== Sus scrofa MTAP – S-methyl-5'-thioadenosine phosphorylase ==

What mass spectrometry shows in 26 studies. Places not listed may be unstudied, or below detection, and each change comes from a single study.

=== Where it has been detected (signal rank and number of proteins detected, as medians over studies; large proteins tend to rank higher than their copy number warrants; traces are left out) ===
- stomach fundus | no. 180 of 2400 (1 study)
- pancreatic ductal organoids | no. 680 of 8300 (1 study)
- IPEC-J2 cells (Sus scrofa with Salmonella enterica) | no. 500 of 2100 (1 study)
- peripheral blood mononuclear cells | no. 600 of 2800 (1 study)
- longissimus dorsi muscle | no. 810 of 5100 (1 study)
- fermented sausage (Sus scrofa with Lactococcus lactis) | no. 500 of 1900 (1 study)
- stomach pylorus | no. 640 of 3000 (1 study)
- lung lower lobe | no. 680 of 3200 (1 study)
- airway leukocytes | no. 600 of 2400 (1 study)
- IPEC-J2 cells | no. 560 of 2000 (1 study)
- lung | no. 830 of 4600 (1 study)
- pancreas | no. 1100 of 6500 (2 studies, 980 to 1200)
- liver | no. 820 of 3700 (2 studies, 740 to 900)
- lung upper lobe | no. 730 of 2900 (1 study)
- distal colon | no. 780 of 3200 (1 study)
- lung | no. 900 of 4200 (2 studies, 390 to 1400)
- proximal colon | no. 850 of 3500 (1 study)
- breast | no. 680 of 2200 (1 study)
- duodenum | no. 880 of 3500 (1 study)
- anterior pituitary cells | no. 1300 of 6400 (1 study)
- jejunum | no. 1000 of 3500 (1 study)
- oocytes | no. 710 of 1700 (1 study)
- ileum | no. 1200 of 3300 (1 study)
- cerebral cortex | no. 1400 of 4600 (1 study)
- endometrium | no. 1500 of 5100 (1 study)
- jejunum | no. 750 of 1300 (1 study)
- skeletal muscle | no. 1100 of 3000 (1 study)
- caudate nucleus | no. 1500 of 5100 (1 study)
- jejunum (Sus scrofa domesticus with Porcine epidemic diarrhea virus) | no. 770 of 1300 (1 study)
- cecum | no. 1400 of 3500 (1 study)
- kidney | no. 1700 of 3300 (1 study)
- pituitary gland | no. 2500 of 6400 (1 study)
- granulosa cells | no. 2600 of 4300 (1 study)
- heart left ventricle | no. 2400 of 3500 (1 study)

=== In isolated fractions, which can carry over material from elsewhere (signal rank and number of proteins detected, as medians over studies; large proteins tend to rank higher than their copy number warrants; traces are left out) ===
- artery, decellularized extracellular matrix | no. 330 of 2400 (1 study)
- liver, cytosol | no. 270 of 1300 (1 study)
- kidney, cytosol | no. 420 of 1600 (1 study)